## Cilia- and flagella-associated protein 45 (CFAP45), Homo sapiens [Q9UL16]

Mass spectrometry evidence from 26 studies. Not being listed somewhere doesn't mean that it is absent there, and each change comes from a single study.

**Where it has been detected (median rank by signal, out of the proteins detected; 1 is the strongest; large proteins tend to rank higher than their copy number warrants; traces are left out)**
  OV231 cells	#530 of 7200 (1 study)
  OVCAR-3 cells	#670 of 7300 (1 study)
  OV81.2 cells	#970 of 7200 (1 study)
  nasal epithelium ALI culture	#880 of 4300 (1 study)
  sperm	#870 of 4000 (7 studies, 160 to 1500)
  nasal epithelium ALI culture (Homo sapiens with Severe acute respiratory syndrome coronavirus 2)	#900 of 4300 (1 study)
  PSN1 cells	#1300 of 8900 (1 study)
  T-REx-293 cells	#1300 of 8900 (1 study)
  small airway	#780 of 2600 (1 study)
  honeycomb cyst airway	#1100 of 3500 (1 study)
  lung airway cells	#790 of 1500 (1 study)
  bronchoalveolar lavage fluid	#1400 of 4600 (1 study)
  H441 cells	#2500 of 7600 (1 study)
  Jurkat cells	#3600 of 7900 (2 studies, 3500 to 3600)
  NCI-H2030 cells	#3200 of 6200 (1 study)
  Huh7 cells	#3900 of 7400 (1 study)
  SK-MEL-2 cells	#4200 of 8000 (1 study)
  LS174T cells	#3800 of 6000 (1 study)
  MCF7 cells	#4300 of 7500 (2 studies, 3100 to 5400)
  pelvis bone marrow	#3700 of 5500 (1 study)
  EBC-1 cells	#4200 of 7100 (1 study)
  LPS141 cells	#4600 of 8200 (1 study)
  PEO1 cells	#4300 of 6300 (1 study)
  1321N1 cells	#6400 of 11000 (1 study)

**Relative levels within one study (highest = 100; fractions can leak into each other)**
  HEK293T cells 100, CAL-33 cells 69, Jurkat cells 63, SK-N-AS cells 34
  NCI-H2030 cells 100, Jurkat cells 87, SK-MEL-2 cells 69, LPS141 cells 69, down to MCF7 cells 34
  fractions of neural stem cells: nucleus 100, cytosol 38, whole 28

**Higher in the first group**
  human HT-1080 fibrosarcoma cells; elesclomol with CuCl2 vs vehicle (DMSO): 1.8-fold (n=3)

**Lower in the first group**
  human HT-1080 fibrosarcoma cells; RSL3 vs vehicle (DMSO): 1.4-fold (n=3)
  human MCF7 breast cancer cells; long-term estrogen deprivation vs parental regular medium: 2.2-fold (n=3)

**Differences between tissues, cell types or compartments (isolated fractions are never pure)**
  laser-microdissected epithelial cells from human fallopian tube lesions and high-grade serous carcinoma; FOXJ1-positive vs FOXJ1-negative epithelium: 2.2-fold higher (n=25)
  human neural stem cells; nucleus vs whole cell input: 3.5-fold higher (n=4)
  human neural stem cells; nucleus vs cytosol: 2.5-fold higher (n=4)